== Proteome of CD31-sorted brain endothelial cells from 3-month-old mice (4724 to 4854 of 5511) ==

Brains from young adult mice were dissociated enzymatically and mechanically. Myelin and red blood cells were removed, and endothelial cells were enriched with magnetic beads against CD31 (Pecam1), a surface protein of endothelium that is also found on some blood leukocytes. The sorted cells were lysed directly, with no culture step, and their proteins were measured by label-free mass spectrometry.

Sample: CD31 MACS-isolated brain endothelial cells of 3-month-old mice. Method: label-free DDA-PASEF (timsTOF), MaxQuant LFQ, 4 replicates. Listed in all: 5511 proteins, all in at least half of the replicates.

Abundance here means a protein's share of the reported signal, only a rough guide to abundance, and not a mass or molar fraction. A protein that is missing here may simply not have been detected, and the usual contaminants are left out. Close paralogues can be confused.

{"gene name": "Fam13c", "accession": "Q9DBR2", "name": "Protein FAM13C", "amount (ppm)": 13, "detected in": "4/4"}
{"gene name": "Gigyf2", "accession": "Q6Y7W8", "name": "GRB10-interacting GYF protein 2", "amount (ppm)": 13, "detected in": "4/4"}
{"gene name": "Pop1", "accession": "Q8K205", "name": "Processing of 1, ribonuclease P/MRP family, (S. cerevisiae)", "amount (ppm)": 13, "detected in": "3/4"}
{"gene name": "Slc25a19", "accession": "Q9DAM5", "name": "Mitochondrial thiamine pyrophosphate carrier", "amount (ppm)": 13, "detected in": "3/4"}
{"gene name": "Tmem38a", "accession": "Q3TMP8", "name": "Trimeric intracellular cation channel type A", "amount (ppm)": 13, "detected in": "2/4"}
{"gene name": "Lsm14b", "accession": "Q8CGC4", "name": "Protein LSM14 homolog B", "amount (ppm)": 13, "detected in": "4/4"}
{"gene name": "Dmap1", "accession": "Q9JI44", "name": "DNA methyltransferase 1-associated protein 1", "amount (ppm)": 13, "detected in": "3/4"}
{"gene name": "Kifap3", "accession": "P70188", "name": "Kinesin-associated protein 3", "amount (ppm)": 13, "detected in": "4/4"}
{"gene name": "Nt5dc2", "accession": "A0A2I3BR81", "name": "5'-nucleotidase domain containing 2", "amount (ppm)": 13, "detected in": "4/4"}
{"gene name": "Rbm5", "accession": "Q91YE7", "name": "RNA-binding protein 5", "amount (ppm)": 13, "detected in": "4/4"}
{"gene name": "Mterf2", "accession": "Q8BKY8", "name": "Transcription termination factor 2, mitochondrial", "amount (ppm)": 13, "detected in": "4/4"}
{"gene name": "Mcmbp", "accession": "Q8R3C0", "name": "Mini-chromosome maintenance complex-binding protein", "amount (ppm)": 13, "detected in": "4/4"}
{"gene name": "Mtus1", "accession": "Q5HZI1", "name": "Microtubule-associated tumor suppressor 1 homolog", "amount (ppm)": 13, "detected in": "2/4"}
{"gene name": "Znf598", "accession": "Q80YR4", "name": "E3 ubiquitin-protein ligase ZNF598", "amount (ppm)": 13, "detected in": "3/4"}
{"gene name": "Atp9a", "accession": "O70228", "name": "Probable phospholipid-transporting ATPase IIA", "amount (ppm)": 13, "detected in": "4/4"}
{"gene name": "Inpp5b", "accession": "Q8K337", "name": "Type II inositol 1,4,5-trisphosphate 5-phosphatase", "amount (ppm)": 13, "detected in": "4/4"}
{"gene name": "Ythdf2", "accession": "Q91YT7", "name": "YTH domain-containing family protein 2", "amount (ppm)": 13, "detected in": "4/4"}
{"gene name": "Dgkh", "accession": "D3YXJ0", "name": "Diacylglycerol kinase eta", "amount (ppm)": 13, "detected in": "4/4"}
{"gene name": "Smarcd2", "accession": "Q99JR8", "name": "SWI/SNF-related matrix-associated actin-dependent regulator of chromatin subfamily D member 2", "amount (ppm)": 13, "detected in": "4/4"}
{"gene name": "Glt8d1", "accession": "Q6NSU3", "name": "Glycosyltransferase 8 domain-containing protein 1", "amount (ppm)": 13, "detected in": "3/4"}
{"gene name": "Tsr2", "accession": "Q8C8T8", "name": "Pre-rRNA-processing protein TSR2 homolog", "amount (ppm)": 13, "detected in": "2/4"}
{"gene name": "Impact", "accession": "O55091", "name": "Protein IMPACT", "amount (ppm)": 13, "detected in": "4/4"}
{"gene name": "Thumpd3", "accession": "P97770", "name": "tRNA (guanine(6)-N(2))-methyltransferase THUMP3", "amount (ppm)": 13, "detected in": "4/4"}
{"gene name": "Csnk1g3", "accession": "Q8C4X2", "name": "Casein kinase I isoform gamma-3", "amount (ppm)": 13, "detected in": "4/4"}
{"gene name": "Sult1a1", "accession": "P52840", "name": "Sulfotransferase 1A1", "amount (ppm)": 13, "detected in": "4/4"}
{"gene name": "Uros", "accession": "P51163", "name": "Uroporphyrinogen-III synthase", "amount (ppm)": 13, "detected in": "4/4"}
{"gene name": "Bop1", "accession": "P97452", "name": "Ribosome biogenesis protein BOP1", "amount (ppm)": 13, "detected in": "4/4"}
{"gene name": "U2af1l4", "accession": "Q8BGJ9", "name": "Splicing factor U2AF 26 kDa subunit", "amount (ppm)": 13, "detected in": "4/4"}
{"gene name": "Dtnb", "accession": "O70585", "name": "Dystrobrevin beta", "amount (ppm)": 13, "detected in": "4/4"}
{"gene name": "Eef1e1", "accession": "Q9D1M4", "name": "Eukaryotic translation elongation factor 1 epsilon-1", "amount (ppm)": 13, "detected in": "4/4"}
{"gene name": "Dbn1", "accession": "Q9QXS6", "name": "Drebrin", "amount (ppm)": 13, "detected in": "4/4"}
{"gene name": "Rfc1", "accession": "P35601", "name": "Replication factor C subunit 1", "amount (ppm)": 13, "detected in": "4/4"}
{"gene name": "Naa10", "accession": "Q9QY36", "name": "N-alpha-acetyltransferase 10", "amount (ppm)": 13, "detected in": "4/4"}
{"gene name": "Bms1", "accession": "Q6PGF5", "name": "BMS1 homolog, ribosome assembly protein (Yeast)", "amount (ppm)": 13, "detected in": "3/4"}
{"gene name": "Cdk19/Cdk8", "accession": "Q8BWD8", "name": "Cyclin-dependent kinase 19", "amount (ppm)": 13, "detected in": "4/4"}
{"gene name": "Cacna2d2", "accession": "Q6PHS9", "name": "Voltage-dependent calcium channel subunit alpha-2/delta-2", "amount (ppm)": 13, "detected in": "4/4"}
{"gene name": "Lamb1", "accession": "P02469", "name": "Laminin subunit beta-1", "amount (ppm)": 13, "detected in": "4/4"}
{"gene name": "Clcn6", "accession": "O35454", "name": "H(+)/Cl(-) exchange transporter 6", "amount (ppm)": 13, "detected in": "3/4"}
{"gene name": "Dnal1", "accession": "Q05A62", "name": "Dynein axonemal light chain 1", "amount (ppm)": 13, "detected in": "4/4"}
{"gene name": "Ipo11", "accession": "Q8K2V6", "name": "Importin-11", "amount (ppm)": 13, "detected in": "4/4"}
{"gene name": "Bltp2", "accession": "Q5SYL3", "name": "Bridge-like lipid transfer protein family member 2", "amount (ppm)": 13, "detected in": "2/4"}
{"gene name": "Usp30", "accession": "Q3UN04", "name": "Ubiquitin carboxyl-terminal hydrolase 30", "amount (ppm)": 13, "detected in": "3/4"}
{"gene name": "Q80X32", "accession": "Q80X32", "name": "UPF0461 protein C5orf24 homolog", "amount (ppm)": 13, "detected in": "4/4"}
{"gene name": "Ank2", "accession": "Q8C8R3", "name": "Ankyrin-2", "amount (ppm)": 13, "detected in": "4/4"}
{"gene name": "Serpini1", "accession": "O35684", "name": "Neuroserpin", "amount (ppm)": 13, "detected in": "4/4"}
{"gene name": "Pabpc4", "accession": "Q6PHQ9", "name": "Polyadenylate-binding protein", "amount (ppm)": 13, "detected in": "4/4"}
{"gene name": "Phc2", "accession": "Q9QWH1", "name": "Polyhomeotic-like protein 2", "amount (ppm)": 13, "detected in": "4/4"}
{"gene name": "Ints14", "accession": "Q8R3P6", "name": "Integrator complex subunit 14", "amount (ppm)": 13, "detected in": "4/4"}
{"gene name": "Elf2", "accession": "Q9JHC9", "name": "ETS-related transcription factor Elf-2", "amount (ppm)": 13, "detected in": "3/4"}
{"gene name": "Syngr3", "accession": "Q8R191", "name": "Synaptogyrin-3", "amount (ppm)": 13, "detected in": "4/4"}
{"gene name": "Gcc1", "accession": "Q9D4H2", "name": "GRIP and coiled-coil domain-containing protein 1", "amount (ppm)": 13, "detected in": "3/4"}
{"gene name": "Rab9b", "accession": "Q8BHH2", "name": "Ras-related protein Rab-9B", "amount (ppm)": 13, "detected in": "2/4"}
{"gene name": "Coq8a", "accession": "Q60936", "name": "Atypical kinase COQ8A, mitochondrial", "amount (ppm)": 13, "detected in": "3/4"}
{"gene name": "Gnptg", "accession": "Q6S5C2", "name": "N-acetylglucosamine-1-phosphotransferase subunit gamma", "amount (ppm)": 13, "detected in": "3/4"}
{"gene name": "Mal2", "accession": "Q8BI08", "name": "Protein MAL2", "amount (ppm)": 13, "detected in": "3/4"}
{"gene name": "Thap11", "accession": "Q9JJD0", "name": "THAP domain-containing protein 11", "amount (ppm)": 13, "detected in": "4/4"}
{"gene name": "Rnf170", "accession": "Q8CBG9", "name": "E3 ubiquitin-protein ligase RNF170", "amount (ppm)": 13, "detected in": "3/4"}
{"gene name": "Hdac6", "accession": "Q9Z2V5", "name": "Protein deacetylase HDAC6", "amount (ppm)": 13, "detected in": "4/4"}
{"gene name": "Nsd3", "accession": "Q6P2L6", "name": "Histone-lysine N-methyltransferase NSD3", "amount (ppm)": 13, "detected in": "4/4"}
{"gene name": "Cxadr", "accession": "P97792", "name": "Coxsackievirus and adenovirus receptor homolog", "amount (ppm)": 13, "detected in": "3/4"}
{"gene name": "Dync1i1", "accession": "O88485", "name": "Cytoplasmic dynein 1 intermediate chain 1", "amount (ppm)": 13, "detected in": "4/4"}
{"gene name": "Nos1", "accession": "Q9Z0J4", "name": "Nitric oxide synthase 1", "amount (ppm)": 13, "detected in": "4/4"}
{"gene name": "Fam98c", "accession": "E9PYD1", "name": "Family with sequence similarity 98, member C", "amount (ppm)": 13, "detected in": "4/4"}
{"gene name": "Actn2", "accession": "Q9JI91", "name": "Alpha-actinin-2", "amount (ppm)": 13, "detected in": "4/4"}
{"gene name": "Snx21", "accession": "Q3UR97", "name": "Sorting nexin-21", "amount (ppm)": 13, "detected in": "3/4"}
{"gene name": "Ormdl2/Ormdl1", "accession": "Q9CQZ0", "name": "ORM1-like protein 2", "amount (ppm)": 12, "detected in": "2/4"}
{"gene name": "Epb41l5", "accession": "Q8BGS1", "name": "Band 4.1-like protein 5", "amount (ppm)": 12, "detected in": "4/4"}
{"gene name": "Pigx", "accession": "Q99LV7", "name": "GPI alpha-1,4-mannosyltransferase I, stabilizing subunit", "amount (ppm)": 12, "detected in": "3/4"}
{"gene name": "Med22", "accession": "Q62276", "name": "Mediator of RNA polymerase II transcription subunit 22", "amount (ppm)": 12, "detected in": "4/4"}
{"gene name": "Map2", "accession": "P20357", "name": "Microtubule-associated protein 2", "amount (ppm)": 12, "detected in": "4/4"}
{"gene name": "Ltbp4", "accession": "Q8K4G1", "name": "Latent-transforming growth factor beta-binding protein 4", "amount (ppm)": 12, "detected in": "4/4"}
{"gene name": "Slc29a1", "accession": "Q9JIM1", "name": "Equilibrative nucleoside transporter 1", "amount (ppm)": 12, "detected in": "4/4"}
{"gene name": "Ift46", "accession": "Q9DB07", "name": "Intraflagellar transport protein 46 homolog", "amount (ppm)": 12, "detected in": "3/4"}
{"gene name": "Scyl3", "accession": "Q9DBQ7", "name": "Protein-associating with the carboxyl-terminal domain of ezrin", "amount (ppm)": 12, "detected in": "4/4"}
{"gene name": "Slc25a32", "accession": "Q8BMG8", "name": "Solute carrier family 25 member 32", "amount (ppm)": 12, "detected in": "4/4"}
{"gene name": "Hat1", "accession": "Q8BY71", "name": "Histone acetyltransferase type B catalytic subunit", "amount (ppm)": 12, "detected in": "4/4"}
{"gene name": "Sbno1", "accession": "Q689Z5", "name": "Protein strawberry notch homolog 1", "amount (ppm)": 12, "detected in": "3/4"}
{"gene name": "Txndc9", "accession": "Q9CQ79", "name": "Thioredoxin domain-containing protein 9", "amount (ppm)": 12, "detected in": "4/4"}
{"gene name": "Rab33b", "accession": "O35963", "name": "Ras-related protein Rab-33B", "amount (ppm)": 12, "detected in": "4/4"}
{"gene name": "Fam210b", "accession": "Q9D8B6", "name": "Protein FAM210B, mitochondrial", "amount (ppm)": 12, "detected in": "3/4"}
{"gene name": "Naa35", "accession": "Q6PHQ8", "name": "N-alpha-acetyltransferase 35, NatC auxiliary subunit", "amount (ppm)": 12, "detected in": "4/4"}
{"gene name": "Casp3", "accession": "P70677", "name": "Caspase-3", "amount (ppm)": 12, "detected in": "4/4"}
{"gene name": "Dnaaf5", "accession": "B9EJR8", "name": "Dynein axonemal assembly factor 5", "amount (ppm)": 12, "detected in": "3/4"}
{"gene name": "Epx", "accession": "P49290", "name": "Eosinophil peroxidase", "amount (ppm)": 12, "detected in": "3/4"}
{"gene name": "Ttc5", "accession": "Q99LG4", "name": "Tetratricopeptide repeat protein 5", "amount (ppm)": 12, "detected in": "3/4"}
{"gene name": "Rabgef1", "accession": "Q9JM13", "name": "Rab5 GDP/GTP exchange factor", "amount (ppm)": 12, "detected in": "4/4"}
{"gene name": "Kctd10", "accession": "Q922M3", "name": "BTB/POZ domain-containing adapter for CUL3-mediated RhoA degradation protein 3", "amount (ppm)": 12, "detected in": "3/4"}
{"gene name": "Polr1c", "accession": "P52432", "name": "DNA-directed RNA polymerases I and III subunit RPAC1", "amount (ppm)": 12, "detected in": "3/4"}
{"gene name": "Scd2/Scd3/Scd1", "accession": "P13011", "name": "Stearoyl-CoA desaturase 2", "amount (ppm)": 12, "detected in": "2/4"}
{"gene name": "Grk6", "accession": "O70293", "name": "G protein-coupled receptor kinase 6", "amount (ppm)": 12, "detected in": "4/4"}
{"gene name": "Bod1l", "accession": "E9Q6J5", "name": "Biorientation of chromosomes in cell division protein 1-like 1", "amount (ppm)": 12, "detected in": "3/4"}
{"gene name": "Ddhd2", "accession": "Q80Y98", "name": "Triacylglycerol hydrolase DDHD2", "amount (ppm)": 12, "detected in": "4/4"}
{"gene name": "Lyrm7", "accession": "Q9DA03", "name": "Complex III assembly factor LYRM7", "amount (ppm)": 12, "detected in": "2/4"}
{"gene name": "Pithd1", "accession": "Q8BWR2", "name": "PITH domain-containing protein 1", "amount (ppm)": 12, "detected in": "4/4"}
{"gene name": "Nemf", "accession": "Q8CCP0", "name": "Ribosome quality control complex subunit NEMF", "amount (ppm)": 12, "detected in": "4/4"}
{"gene name": "Tubg1", "accession": "P83887", "name": "Tubulin gamma-1 chain", "amount (ppm)": 12, "detected in": "4/4"}
{"gene name": "Ythdf3", "accession": "Q8BYK6", "name": "YTH domain-containing family protein 3", "amount (ppm)": 12, "detected in": "3/4"}
{"gene name": "Plxnd1", "accession": "Q3UH93", "name": "Plexin-D1", "amount (ppm)": 12, "detected in": "3/4"}
{"gene name": "Adi1", "accession": "Q99JT9", "name": "Acireductone dioxygenase", "amount (ppm)": 12, "detected in": "3/4"}
{"gene name": "Stk25", "accession": "Q9Z2W1", "name": "Serine/threonine-protein kinase 25", "amount (ppm)": 12, "detected in": "4/4"}
{"gene name": "Tspan15", "accession": "F7BWT7", "name": "Tetraspanin-15", "amount (ppm)": 12, "detected in": "4/4"}
{"gene name": "Mlf1", "accession": "Q9QWV4", "name": "Myeloid leukemia factor 1", "amount (ppm)": 12, "detected in": "2/4"}
{"gene name": "Hid1", "accession": "Q8R1F6", "name": "Protein HID1", "amount (ppm)": 12, "detected in": "4/4"}
{"gene name": "Q9CYI0", "accession": "Q9CYI0", "name": "Protein Njmu-R1", "amount (ppm)": 12, "detected in": "4/4"}
{"gene name": "Uap1", "accession": "Q91YN5", "name": "UDP-N-acetylhexosamine pyrophosphorylase", "amount (ppm)": 12, "detected in": "4/4"}
{"gene name": "Pgghg", "accession": "Q8BP56", "name": "Protein-glucosylgalactosylhydroxylysine glucosidase", "amount (ppm)": 12, "detected in": "3/4"}
{"gene name": "Guf1", "accession": "Q8C3X4", "name": "Translation factor Guf1, mitochondrial", "amount (ppm)": 12, "detected in": "4/4"}
{"gene name": "Dennd6a", "accession": "Q8BH65", "name": "Protein DENND6A", "amount (ppm)": 12, "detected in": "2/4"}
{"gene name": "Hsd17b7", "accession": "O88736", "name": "3-keto-steroid reductase/17-beta-hydroxysteroid dehydrogenase 7", "amount (ppm)": 12, "detected in": "3/4"}
{"gene name": "Pdcd11", "accession": "Q6NS46", "name": "Protein RRP5 homolog", "amount (ppm)": 12, "detected in": "4/4"}
{"gene name": "Vps72", "accession": "Q62481", "name": "Vacuolar protein sorting-associated protein 72 homolog", "amount (ppm)": 12, "detected in": "3/4"}
{"gene name": "Srpk2", "accession": "O54781", "name": "SRSF protein kinase 2", "amount (ppm)": 12, "detected in": "4/4"}
{"gene name": "Dcun1d2", "accession": "Q8BZJ7", "name": "DCN1-like protein 2", "amount (ppm)": 12, "detected in": "3/4"}
{"gene name": "Fkbp11", "accession": "Q9D1M7", "name": "Peptidyl-prolyl cis-trans isomerase FKBP11", "amount (ppm)": 12, "detected in": "2/4"}
{"gene name": "Slc25a36", "accession": "Q922G0", "name": "Solute carrier family 25 member 36", "amount (ppm)": 12, "detected in": "4/4"}
{"gene name": "Adgrl4", "accession": "Q923X1", "name": "Adhesion G protein-coupled receptor L4", "amount (ppm)": 12, "detected in": "4/4"}
{"gene name": "Tfcp2", "accession": "Q9ERA0", "name": "Alpha-globin transcription factor CP2", "amount (ppm)": 12, "detected in": "4/4"}
{"gene name": "Mrps34", "accession": "Q9JIK9", "name": "Small ribosomal subunit protein mS34", "amount (ppm)": 12, "detected in": "4/4"}
{"gene name": "Ncf1", "accession": "Q09014", "name": "Neutrophil cytosol factor 1", "amount (ppm)": 12, "detected in": "4/4"}
{"gene name": "Tor2a", "accession": "Q8R1J9", "name": "Torsin-2A", "amount (ppm)": 12, "detected in": "4/4"}
{"gene name": "Hcn2", "accession": "O88703", "name": "Potassium/sodium hyperpolarization-activated cyclic nucleotide-gated channel 2", "amount (ppm)": 12, "detected in": "4/4"}
{"gene name": "Napepld", "accession": "Q8BH82", "name": "N-acyl-phosphatidylethanolamine-hydrolyzing phospholipase D", "amount (ppm)": 12, "detected in": "4/4"}
{"gene name": "Bag4", "accession": "Q8CI61", "name": "BAG family molecular chaperone regulator 4", "amount (ppm)": 12, "detected in": "3/4"}
{"gene name": "Smim14", "accession": "Q91VT8", "name": "Small integral membrane protein 14", "amount (ppm)": 12, "detected in": "4/4"}
{"gene name": "Mrpl28", "accession": "Q9D1B9", "name": "Large ribosomal subunit protein bL28m", "amount (ppm)": 12, "detected in": "4/4"}
{"gene name": "Pyhin1/Ifi214", "accession": "Q8BV49", "name": "Pyrin and HIN domain-containing protein 1", "amount (ppm)": 12, "detected in": "4/4"}
{"gene name": "Ppp1r14b", "accession": "Q62084", "name": "Protein phosphatase 1 regulatory subunit 14B", "amount (ppm)": 11, "detected in": "4/4"}
{"gene name": "Cx3cr1", "accession": "Q9Z0D9", "name": "CX3C chemokine receptor 1", "amount (ppm)": 11, "detected in": "3/4"}
{"gene name": "Ndufaf5", "accession": "A2APY7", "name": "Arginine-hydroxylase NDUFAF5, mitochondrial", "amount (ppm)": 11, "detected in": "4/4"}
{"gene name": "Taf12", "accession": "Q8VE65", "name": "Transcription initiation factor TFIID subunit 12", "amount (ppm)": 11, "detected in": "2/4"}
{"gene name": "Alg12", "accession": "Q8VDB2", "name": "Dol-P-Man:Man(7)GlcNAc(2)-PP-Dol alpha-1,6-mannosyltransferase", "amount (ppm)": 11, "detected in": "3/4"}